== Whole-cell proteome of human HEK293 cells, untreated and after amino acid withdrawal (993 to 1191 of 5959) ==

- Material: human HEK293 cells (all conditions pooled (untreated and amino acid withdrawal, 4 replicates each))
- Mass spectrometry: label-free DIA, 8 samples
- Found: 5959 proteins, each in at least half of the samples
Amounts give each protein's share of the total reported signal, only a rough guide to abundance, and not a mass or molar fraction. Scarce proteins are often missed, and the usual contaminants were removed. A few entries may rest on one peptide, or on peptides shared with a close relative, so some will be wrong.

{"Rank": 993, "Gene": "PPT1", "Protein": "Palmitoyl-protein thioesterase 1", "Abundance (%)": 0.017}
{"Rank": 994, "Gene": "ECI1", "Protein": "Enoyl-CoA delta isomerase 1, mitochondrial", "Abundance (%)": 0.017}
{"Rank": 995, "Gene": "PQBP1", "Protein": "Polyglutamine-binding protein 1", "Abundance (%)": 0.017}
{"Rank": 996, "Gene": "STX7", "Protein": "Syntaxin-7", "Abundance (%)": 0.017}
{"Rank": 997, "Gene": "METAP1", "Protein": "Methionine aminopeptidase 1", "Abundance (%)": 0.017}
{"Rank": 998, "Gene": "ASNS", "Protein": "Asparagine synthetase [glutamine-hydrolyzing]", "Abundance (%)": 0.017}
{"Rank": 999, "Gene": "PFDN1", "Protein": "Prefoldin subunit 1", "Abundance (%)": 0.017}
{"Rank": 1000, "Gene": "UGP2", "Protein": "UTP--glucose-1-phosphate uridylyltransferase", "Abundance (%)": 0.017}
{"Rank": 1001, "Gene": "KIF22", "Protein": "Kinesin-like protein KIF22", "Abundance (%)": 0.016}
{"Rank": 1002, "Gene": "IQGAP1", "Protein": "Ras GTPase-activating-like protein IQGAP1", "Abundance (%)": 0.016}
{"Rank": 1003, "Gene": "RALA", "Protein": "Ras-related protein Ral-A", "Abundance (%)": 0.016}
{"Rank": 1004, "Gene": "WDR36", "Protein": "WD repeat-containing protein 36", "Abundance (%)": 0.016}
{"Rank": 1005, "Gene": "FHL1", "Protein": "Four and a half LIM domains protein 1", "Abundance (%)": 0.016}
{"Rank": 1006, "Gene": "GTF3C5", "Protein": "General transcription factor 3C polypeptide 5", "Abundance (%)": 0.016}
{"Rank": 1007, "Gene": "AKR1A1", "Protein": "Aldo-keto reductase family 1 member A1", "Abundance (%)": 0.016}
{"Rank": 1008, "Gene": "PAFAH1B2", "Protein": "Platelet-activating factor acetylhydrolase IB subunit alpha2", "Abundance (%)": 0.016}
{"Rank": 1009, "Gene": "ATP5PD", "Protein": "ATP synthase peripheral stalk subunit d, mitochondrial", "Abundance (%)": 0.016}
{"Rank": 1010, "Gene": "TTC1", "Protein": "Tetratricopeptide repeat protein 1", "Abundance (%)": 0.016}
{"Rank": 1011, "Gene": "PRRC2A", "Protein": "Protein PRRC2A", "Abundance (%)": 0.016}
{"Rank": 1012, "Gene": "EBNA1BP2", "Protein": "Probable rRNA-processing protein EBP2", "Abundance (%)": 0.016}
{"Rank": 1013, "Gene": "TRAPPC3", "Protein": "Trafficking protein particle complex subunit 3", "Abundance (%)": 0.016}
{"Rank": 1014, "Gene": "UTP4", "Protein": "U3 small nucleolar RNA-associated protein 4 homolog", "Abundance (%)": 0.016}
{"Rank": 1015, "Gene": "ADK", "Protein": "Adenosine kinase", "Abundance (%)": 0.016}
{"Rank": 1016, "Gene": "SPTBN1", "Protein": "Spectrin beta chain, non-erythrocytic 1", "Abundance (%)": 0.016}
{"Rank": 1017, "Gene": "RBM33", "Protein": "RNA-binding protein 33", "Abundance (%)": 0.016}
{"Rank": 1018, "Gene": "DSP", "Protein": "Desmoplakin", "Abundance (%)": 0.016}
{"Rank": 1019, "Gene": "PGM2", "Protein": "Phosphopentomutase", "Abundance (%)": 0.016}
{"Rank": 1020, "Gene": "APEH", "Protein": "Acylamino-acid-releasing enzyme", "Abundance (%)": 0.016}
{"Rank": 1021, "Gene": "RPE", "Protein": "Ribulose-phosphate 3-epimerase", "Abundance (%)": 0.016}
{"Rank": 1022, "Gene": "MIX23", "Protein": "Protein MIX23", "Abundance (%)": 0.016}
{"Rank": 1023, "Gene": "ATP6V1A", "Protein": "V-type proton ATPase catalytic subunit A", "Abundance (%)": 0.016}
{"Rank": 1024, "Gene": "RPS27L", "Protein": "Ribosomal protein eS27-like", "Abundance (%)": 0.016}
{"Rank": 1025, "Gene": "ABCD3", "Protein": "ATP-binding cassette sub-family D member 3", "Abundance (%)": 0.016}
{"Rank": 1026, "Gene": "DIAPH1", "Protein": "Protein diaphanous homolog 1", "Abundance (%)": 0.016}
{"Rank": 1027, "Gene": "MGST2", "Protein": "Microsomal glutathione S-transferase 2", "Abundance (%)": 0.016}
{"Rank": 1028, "Gene": "GLUD1", "Protein": "Glutamate dehydrogenase 1, mitochondrial", "Abundance (%)": 0.016}
{"Rank": 1029, "Gene": "RPRD1B", "Protein": "Regulation of nuclear pre-mRNA domain-containing protein 1B", "Abundance (%)": 0.016}
{"Rank": 1030, "Gene": "PTPA", "Protein": "Serine/threonine-protein phosphatase 2A activator", "Abundance (%)": 0.016}
{"Rank": 1031, "Gene": "ACOT7", "Protein": "Cytosolic acyl coenzyme A thioester hydrolase", "Abundance (%)": 0.016}
{"Rank": 1032, "Gene": "XPO5", "Protein": "Exportin-5", "Abundance (%)": 0.016}
{"Rank": 1033, "Gene": "IDE", "Protein": "Insulin-degrading enzyme", "Abundance (%)": 0.016}
{"Rank": 1034, "Gene": "RBM12", "Protein": "RNA-binding protein 12", "Abundance (%)": 0.016}
{"Rank": 1035, "Gene": "SEC24C", "Protein": "Protein transport protein Sec24C", "Abundance (%)": 0.016}
{"Rank": 1036, "Gene": "ADAR", "Protein": "Double-stranded RNA-specific adenosine deaminase", "Abundance (%)": 0.016}
{"Rank": 1037, "Gene": "SEC31A", "Protein": "Protein transport protein Sec31A", "Abundance (%)": 0.016}
{"Rank": 1038, "Gene": "RFC2", "Protein": "Replication factor C subunit 2", "Abundance (%)": 0.016}
{"Rank": 1039, "Gene": "DYNLL2", "Protein": "Dynein light chain 2, cytoplasmic", "Abundance (%)": 0.016}
{"Rank": 1040, "Gene": "GPD2", "Protein": "Glycerol-3-phosphate dehydrogenase, mitochondrial", "Abundance (%)": 0.016}
{"Rank": 1041, "Gene": "GIGYF2", "Protein": "GRB10-interacting GYF protein 2", "Abundance (%)": 0.016}
{"Rank": 1042, "Gene": "GUK1", "Protein": "Guanylate kinase", "Abundance (%)": 0.016}
{"Rank": 1043, "Gene": "VPS4B", "Protein": "Vacuolar protein sorting-associated protein 4B", "Abundance (%)": 0.016}
{"Rank": 1044, "Gene": "KIFBP", "Protein": "KIF-binding protein", "Abundance (%)": 0.016}
{"Rank": 1045, "Gene": "SMARCA5", "Protein": "SWI/SNF-related matrix-associated actin-dependent regulator of chromatin subfamily A member 5", "Abundance (%)": 0.016}
{"Rank": 1046, "Gene": "EPB41L2", "Protein": "Band 4.1-like protein 2", "Abundance (%)": 0.016}
{"Rank": 1047, "Gene": "ATP2A2", "Protein": "Sarcoplasmic/endoplasmic reticulum calcium ATPase 2", "Abundance (%)": 0.016}
{"Rank": 1048, "Gene": "PSMG1", "Protein": "Proteasome assembly chaperone 1", "Abundance (%)": 0.016}
{"Rank": 1049, "Gene": "UCHL3", "Protein": "Ubiquitin carboxyl-terminal hydrolase isozyme L3", "Abundance (%)": 0.016}
{"Rank": 1050, "Gene": "PNPT1", "Protein": "Polyribonucleotide nucleotidyltransferase 1, mitochondrial", "Abundance (%)": 0.016}
{"Rank": 1051, "Gene": "ACAT1", "Protein": "Acetyl-CoA acetyltransferase, mitochondrial", "Abundance (%)": 0.016}
{"Rank": 1052, "Gene": "EIF2B1", "Protein": "Translation initiation factor eIF2B subunit alpha", "Abundance (%)": 0.016}
{"Rank": 1053, "Gene": "FIP1L1", "Protein": "Pre-mRNA 3'-end-processing factor FIP1", "Abundance (%)": 0.016}
{"Rank": 1054, "Gene": "DDX27", "Protein": "Probable ATP-dependent RNA helicase DDX27", "Abundance (%)": 0.016}
{"Rank": 1055, "Gene": "PIN1", "Protein": "Peptidyl-prolyl cis-trans isomerase NIMA-interacting 1", "Abundance (%)": 0.015}
{"Rank": 1056, "Gene": "DDX23", "Protein": "Probable ATP-dependent RNA helicase DDX23", "Abundance (%)": 0.015}
{"Rank": 1057, "Gene": "ADISSP", "Protein": "Adipose-secreted signaling protein", "Abundance (%)": 0.015}
{"Rank": 1058, "Gene": "EMD", "Protein": "Emerin", "Abundance (%)": 0.015}
{"Rank": 1059, "Gene": "SMC1A", "Protein": "Structural maintenance of chromosomes protein 1A", "Abundance (%)": 0.015}
{"Rank": 1060, "Gene": "TMX1", "Protein": "Thioredoxin-related transmembrane protein 1", "Abundance (%)": 0.015}
{"Rank": 1061, "Gene": "SNX12", "Protein": "Sorting nexin-12", "Abundance (%)": 0.015}
{"Rank": 1062, "Gene": "IDH1", "Protein": "Isocitrate dehydrogenase [NADP] cytoplasmic", "Abundance (%)": 0.015}
{"Rank": 1063, "Gene": "CZIB", "Protein": "CXXC motif containing zinc binding protein", "Abundance (%)": 0.015}
{"Rank": 1064, "Gene": "TLN1", "Protein": "Talin-1", "Abundance (%)": 0.015}
{"Rank": 1065, "Gene": "USP10", "Protein": "Ubiquitin carboxyl-terminal hydrolase 10", "Abundance (%)": 0.015}
{"Rank": 1066, "Gene": "KARS1", "Protein": "Lysine--tRNA ligase", "Abundance (%)": 0.015}
{"Rank": 1067, "Gene": "DCUN1D1", "Protein": "DCN1-like protein 1", "Abundance (%)": 0.015}
{"Rank": 1068, "Gene": "VPS29", "Protein": "Vacuolar protein sorting-associated protein 29", "Abundance (%)": 0.015}
{"Rank": 1069, "Gene": "USP7", "Protein": "Ubiquitin carboxyl-terminal hydrolase 7", "Abundance (%)": 0.015}
{"Rank": 1070, "Gene": "STK26", "Protein": "Serine/threonine-protein kinase 26", "Abundance (%)": 0.015}
{"Rank": 1071, "Gene": "CSNK2A1", "Protein": "Casein kinase II subunit alpha", "Abundance (%)": 0.015}
{"Rank": 1072, "Gene": "UFM1", "Protein": "Ubiquitin-fold modifier 1", "Abundance (%)": 0.015}
{"Rank": 1073, "Gene": "DLST", "Protein": "Dihydrolipoyllysine-residue succinyltransferase component of 2-oxoglutarate dehydrogenase complex, mitochondrial", "Abundance (%)": 0.015}
{"Rank": 1074, "Gene": "JPT1", "Protein": "Jupiter microtubule associated homolog 1", "Abundance (%)": 0.015}
{"Rank": 1075, "Gene": "GSK3A", "Protein": "Glycogen synthase kinase-3 alpha", "Abundance (%)": 0.015}
{"Rank": 1076, "Gene": "UHRF1", "Protein": "E3 ubiquitin-protein ligase UHRF1", "Abundance (%)": 0.015}
{"Rank": 1077, "Gene": "ARPC5L", "Protein": "Actin-related protein 2/3 complex subunit 5-like protein", "Abundance (%)": 0.015}
{"Rank": 1078, "Gene": "ADSL", "Protein": "Adenylosuccinate lyase", "Abundance (%)": 0.015}
{"Rank": 1079, "Gene": "UBFD1", "Protein": "Ubiquitin domain-containing protein UBFD1", "Abundance (%)": 0.015}
{"Rank": 1080, "Gene": "PRPSAP2", "Protein": "Phosphoribosyl pyrophosphate synthase-associated protein 2", "Abundance (%)": 0.015}
{"Rank": 1081, "Gene": "NOL11", "Protein": "Nucleolar protein 11", "Abundance (%)": 0.015}
{"Rank": 1082, "Gene": "SMARCB1", "Protein": "SWI/SNF-related matrix-associated actin-dependent regulator of chromatin subfamily B member 1", "Abundance (%)": 0.015}
{"Rank": 1083, "Gene": "FH", "Protein": "Fumarate hydratase, mitochondrial", "Abundance (%)": 0.015}
{"Rank": 1084, "Gene": "TUBG1", "Protein": "Tubulin gamma-1 chain", "Abundance (%)": 0.015}
{"Rank": 1085, "Gene": "CNTNAP4", "Protein": "Contactin-associated protein-like 4", "Abundance (%)": 0.015}
{"Rank": 1086, "Gene": "PGP", "Protein": "Glycerol-3-phosphate phosphatase", "Abundance (%)": 0.015}
{"Rank": 1087, "Gene": "AK1", "Protein": "Adenylate kinase isoenzyme 1", "Abundance (%)": 0.015}
{"Rank": 1088, "Gene": "XRN2", "Protein": "5'-3' exoribonuclease 2", "Abundance (%)": 0.015}
{"Rank": 1089, "Gene": "HSPA14", "Protein": "Heat shock 70 kDa protein 14", "Abundance (%)": 0.015}
{"Rank": 1090, "Gene": "CHCHD3", "Protein": "MICOS complex subunit MIC19", "Abundance (%)": 0.015}
{"Rank": 1091, "Gene": "PRRC2C", "Protein": "Protein PRRC2C", "Abundance (%)": 0.015}
{"Rank": 1092, "Gene": "YTHDF2", "Protein": "YTH domain-containing family protein 2", "Abundance (%)": 0.015}
{"Rank": 1093, "Gene": "PEPD", "Protein": "Xaa-Pro dipeptidase", "Abundance (%)": 0.015}
{"Rank": 1094, "Gene": "PRPS2", "Protein": "Ribose-phosphate pyrophosphokinase 2", "Abundance (%)": 0.015}
{"Rank": 1095, "Gene": "S100A11", "Protein": "Protein S100-A11", "Abundance (%)": 0.015}
{"Rank": 1096, "Gene": "NSF", "Protein": "Vesicle-fusing ATPase", "Abundance (%)": 0.015}
{"Rank": 1097, "Gene": "NRAS", "Protein": "GTPase NRas", "Abundance (%)": 0.015}
{"Rank": 1098, "Gene": "UBXN1", "Protein": "UBX domain-containing protein 1", "Abundance (%)": 0.015}
{"Rank": 1099, "Gene": "RECQL", "Protein": "ATP-dependent DNA helicase Q1", "Abundance (%)": 0.015}
{"Rank": 1100, "Gene": "DYNLL1", "Protein": "Dynein light chain 1, cytoplasmic", "Abundance (%)": 0.015}
{"Rank": 1101, "Gene": "RDX", "Protein": "Radixin", "Abundance (%)": 0.015}
{"Rank": 1102, "Gene": "SRP14", "Protein": "Signal recognition particle 14 kDa protein", "Abundance (%)": 0.015}
{"Rank": 1103, "Gene": "EDC4", "Protein": "Enhancer of mRNA-decapping protein 4", "Abundance (%)": 0.015}
{"Rank": 1104, "Gene": "WDR82", "Protein": "WD repeat-containing protein 82", "Abundance (%)": 0.015}
{"Rank": 1105, "Gene": "COA7", "Protein": "Cytochrome c oxidase assembly factor 7", "Abundance (%)": 0.015}
{"Rank": 1106, "Gene": "CPS1", "Protein": "Carbamoyl-phosphate synthase [ammonia], mitochondrial", "Abundance (%)": 0.015}
{"Rank": 1107, "Gene": "ANXA7", "Protein": "Annexin A7", "Abundance (%)": 0.015}
{"Rank": 1108, "Gene": "LIN7C", "Protein": "Protein lin-7 homolog C", "Abundance (%)": 0.015}
{"Rank": 1109, "Gene": "PELP1", "Protein": "Proline-, glutamic acid- and leucine-rich protein 1", "Abundance (%)": 0.015}
{"Rank": 1110, "Gene": "DCTN1", "Protein": "Dynactin subunit 1", "Abundance (%)": 0.015}
{"Rank": 1111, "Gene": "CPNE1", "Protein": "Copine-1", "Abundance (%)": 0.015}
{"Rank": 1112, "Gene": "MYDGF", "Protein": "Myeloid-derived growth factor", "Abundance (%)": 0.015}
{"Rank": 1113, "Gene": "LMAN2", "Protein": "Vesicular integral-membrane protein VIP36", "Abundance (%)": 0.014}
{"Rank": 1114, "Gene": "SMU1", "Protein": "WD40 repeat-containing protein SMU1", "Abundance (%)": 0.014}
{"Rank": 1115, "Gene": "SSR1", "Protein": "Translocon-associated protein subunit alpha", "Abundance (%)": 0.014}
{"Rank": 1116, "Gene": "GNB1", "Protein": "Guanine nucleotide-binding protein G(I)/G(S)/G(T) subunit beta-1", "Abundance (%)": 0.014}
{"Rank": 1117, "Gene": "CSTF3", "Protein": "Cleavage stimulation factor subunit 3", "Abundance (%)": 0.014}
{"Rank": 1118, "Gene": "PLP2", "Protein": "Proteolipid protein 2", "Abundance (%)": 0.014}
{"Rank": 1119, "Gene": "PSMD12", "Protein": "26S proteasome non-ATPase regulatory subunit 12", "Abundance (%)": 0.014}
{"Rank": 1120, "Gene": "TUT4", "Protein": "Terminal uridylyltransferase 4", "Abundance (%)": 0.014}
{"Rank": 1121, "Gene": "SRI", "Protein": "Sorcin", "Abundance (%)": 0.014}
{"Rank": 1122, "Gene": "PHF6", "Protein": "PHD finger protein 6", "Abundance (%)": 0.014}
{"Rank": 1123, "Gene": "PDLIM5", "Protein": "PDZ and LIM domain protein 5", "Abundance (%)": 0.014}
{"Rank": 1124, "Gene": "CHMP2A", "Protein": "Charged multivesicular body protein 2a", "Abundance (%)": 0.014}
{"Rank": 1125, "Gene": "NUP98", "Protein": "Nuclear pore complex protein Nup98-Nup96", "Abundance (%)": 0.014}
{"Rank": 1126, "Gene": "EXOSC9", "Protein": "Exosome complex component RRP45", "Abundance (%)": 0.014}
{"Rank": 1127, "Gene": "PRP4K", "Protein": "Serine/threonine-protein kinase PRP4 homolog", "Abundance (%)": 0.014}
{"Rank": 1128, "Gene": "SRP72", "Protein": "Signal recognition particle subunit SRP72", "Abundance (%)": 0.014}
{"Rank": 1129, "Gene": "PRPF3", "Protein": "U4/U6 small nuclear ribonucleoprotein Prp3", "Abundance (%)": 0.014}
{"Rank": 1130, "Gene": "APMAP", "Protein": "Adipocyte plasma membrane-associated protein", "Abundance (%)": 0.014}
{"Rank": 1131, "Gene": "CD44", "Protein": "CD44 antigen", "Abundance (%)": 0.014}
{"Rank": 1132, "Gene": "IMPDH1", "Protein": "Inosine-5'-monophosphate dehydrogenase 1", "Abundance (%)": 0.014}
{"Rank": 1133, "Gene": "SURF4", "Protein": "Surfeit locus protein 4", "Abundance (%)": 0.014}
{"Rank": 1134, "Gene": "FKBP15", "Protein": "FK506-binding protein 15", "Abundance (%)": 0.014}
{"Rank": 1135, "Gene": "DDX39A", "Protein": "ATP-dependent RNA helicase DDX39A", "Abundance (%)": 0.014}
{"Rank": 1136, "Gene": "CHMP4B", "Protein": "Charged multivesicular body protein 4b", "Abundance (%)": 0.014}
{"Rank": 1137, "Gene": "HTATSF1", "Protein": "17S U2 SnRNP complex component HTATSF1", "Abundance (%)": 0.014}
{"Rank": 1138, "Gene": "LUC7L", "Protein": "Putative RNA-binding protein Luc7-like 1", "Abundance (%)": 0.014}
{"Rank": 1139, "Gene": "LSM12", "Protein": "Protein LSM12", "Abundance (%)": 0.014}
{"Rank": 1140, "Gene": "PAFAH1B1", "Protein": "Platelet-activating factor acetylhydrolase IB subunit beta", "Abundance (%)": 0.014}
{"Rank": 1141, "Gene": "ANXA6", "Protein": "Annexin A6", "Abundance (%)": 0.014}
{"Rank": 1142, "Gene": "GATAD2B", "Protein": "Transcriptional repressor p66-beta", "Abundance (%)": 0.014}
{"Rank": 1143, "Gene": "HDAC1", "Protein": "Histone deacetylase 1", "Abundance (%)": 0.014}
{"Rank": 1144, "Gene": "GRB2", "Protein": "Growth factor receptor-bound protein 2", "Abundance (%)": 0.014}
{"Rank": 1145, "Gene": "ATP6V1G1", "Protein": "V-type proton ATPase subunit G 1", "Abundance (%)": 0.014}
{"Rank": 1146, "Gene": "ECHS1", "Protein": "Enoyl-CoA hydratase, mitochondrial", "Abundance (%)": 0.014}
{"Rank": 1147, "Gene": "ATOX1", "Protein": "Copper transport protein ATOX1", "Abundance (%)": 0.014}
{"Rank": 1148, "Gene": "CTNNBL1", "Protein": "Beta-catenin-like protein 1", "Abundance (%)": 0.014}
{"Rank": 1149, "Gene": "DDX19A", "Protein": "ATP-dependent RNA helicase DDX19A", "Abundance (%)": 0.014}
{"Rank": 1150, "Gene": "TMA7", "Protein": "Translation machinery-associated protein 7", "Abundance (%)": 0.014}
{"Rank": 1151, "Gene": "RAB5A", "Protein": "Ras-related protein Rab-5A", "Abundance (%)": 0.014}
{"Rank": 1152, "Gene": "SRRM1", "Protein": "Serine/arginine repetitive matrix protein 1", "Abundance (%)": 0.014}
{"Rank": 1153, "Gene": "ATXN10", "Protein": "Ataxin-10", "Abundance (%)": 0.014}
{"Rank": 1154, "Gene": "SRP19", "Protein": "Signal recognition particle 19 kDa protein", "Abundance (%)": 0.014}
{"Rank": 1155, "Gene": "HSP90AA4P", "Protein": "Putative heat shock protein HSP 90-alpha A4", "Abundance (%)": 0.014}
{"Rank": 1156, "Gene": "PEG10", "Protein": "Retrotransposon-derived protein PEG10", "Abundance (%)": 0.014}
{"Rank": 1157, "Gene": "IMP4", "Protein": "U3 small nucleolar ribonucleoprotein protein IMP4", "Abundance (%)": 0.014}
{"Rank": 1158, "Gene": "ZC3H15", "Protein": "Zinc finger CCCH domain-containing protein 15", "Abundance (%)": 0.014}
{"Rank": 1159, "Gene": "IGF2R", "Protein": "Cation-independent mannose-6-phosphate receptor", "Abundance (%)": 0.014}
{"Rank": 1160, "Gene": "AP2M1", "Protein": "AP-2 complex subunit mu", "Abundance (%)": 0.014}
{"Rank": 1161, "Gene": "TRIP6", "Protein": "Thyroid receptor-interacting protein 6", "Abundance (%)": 0.014}
{"Rank": 1162, "Gene": "RFC4", "Protein": "Replication factor C subunit 4", "Abundance (%)": 0.014}
{"Rank": 1163, "Gene": "NDRG1", "Protein": "Protein NDRG1", "Abundance (%)": 0.014}
{"Rank": 1164, "Gene": "USO1", "Protein": "General vesicular transport factor p115", "Abundance (%)": 0.014}
{"Rank": 1165, "Gene": "UTP3", "Protein": "Something about silencing protein 10", "Abundance (%)": 0.014}
{"Rank": 1166, "Gene": "DNAJA2", "Protein": "DnaJ homolog subfamily A member 2", "Abundance (%)": 0.014}
{"Rank": 1167, "Gene": "TOP1", "Protein": "DNA topoisomerase 1", "Abundance (%)": 0.014}
{"Rank": 1168, "Gene": "RTN3", "Protein": "Reticulon-3", "Abundance (%)": 0.014}
{"Rank": 1169, "Gene": "CSTF2", "Protein": "Cleavage stimulation factor subunit 2", "Abundance (%)": 0.014}
{"Rank": 1170, "Gene": "RFC3", "Protein": "Replication factor C subunit 3", "Abundance (%)": 0.014}
{"Rank": 1171, "Gene": "UBE2S", "Protein": "Ubiquitin-conjugating enzyme E2 S", "Abundance (%)": 0.014}
{"Rank": 1172, "Gene": "HADH", "Protein": "Hydroxyacyl-coenzyme A dehydrogenase, mitochondrial", "Abundance (%)": 0.014}
{"Rank": 1173, "Gene": "HSD17B4", "Protein": "Peroxisomal multifunctional enzyme type 2", "Abundance (%)": 0.013}
{"Rank": 1174, "Gene": "NDUFA8", "Protein": "NADH dehydrogenase [ubiquinone] 1 alpha subcomplex subunit 8", "Abundance (%)": 0.013}
{"Rank": 1175, "Gene": "PGM3", "Protein": "Phosphoacetylglucosamine mutase", "Abundance (%)": 0.013}
{"Rank": 1176, "Gene": "ZC3H11A", "Protein": "Zinc finger CCCH domain-containing protein 11A", "Abundance (%)": 0.013}
{"Rank": 1177, "Gene": "PDS5A", "Protein": "Sister chromatid cohesion protein PDS5 homolog A", "Abundance (%)": 0.013}
{"Rank": 1178, "Gene": "PAIP1", "Protein": "Polyadenylate-binding protein-interacting protein 1", "Abundance (%)": 0.013}
{"Rank": 1179, "Gene": "GRSF1", "Protein": "G-rich sequence factor 1", "Abundance (%)": 0.013}
{"Rank": 1180, "Gene": "SEC16A", "Protein": "Protein transport protein Sec16A", "Abundance (%)": 0.013}
{"Rank": 1181, "Gene": "RO60", "Protein": "RNA-binding protein RO60", "Abundance (%)": 0.013}
{"Rank": 1182, "Gene": "TTC4", "Protein": "Tetratricopeptide repeat protein 4", "Abundance (%)": 0.013}
{"Rank": 1183, "Gene": "IGF2BP3", "Protein": "Insulin-like growth factor 2 mRNA-binding protein 3", "Abundance (%)": 0.013}
{"Rank": 1184, "Gene": "BCCIP", "Protein": "BRCA2 and CDKN1A-interacting protein", "Abundance (%)": 0.013}
{"Rank": 1185, "Gene": "POLR1B", "Protein": "DNA-directed RNA polymerase I subunit RPA2", "Abundance (%)": 0.013}
{"Rank": 1186, "Gene": "SAFB2", "Protein": "Scaffold attachment factor B2", "Abundance (%)": 0.013}
{"Rank": 1187, "Gene": "SDHB", "Protein": "Succinate dehydrogenase [ubiquinone] iron-sulfur subunit, mitochondrial", "Abundance (%)": 0.013}
{"Rank": 1188, "Gene": "MAPK14", "Protein": "Mitogen-activated protein kinase 14", "Abundance (%)": 0.013}
{"Rank": 1189, "Gene": "RABGGTB", "Protein": "Geranylgeranyl transferase type-2 subunit beta", "Abundance (%)": 0.013}
{"Rank": 1190, "Gene": "LMAN1", "Protein": "Protein ERGIC-53", "Abundance (%)": 0.013}
{"Rank": 1191, "Gene": "TBCB", "Protein": "Tubulin-folding cofactor B", "Abundance (%)": 0.013}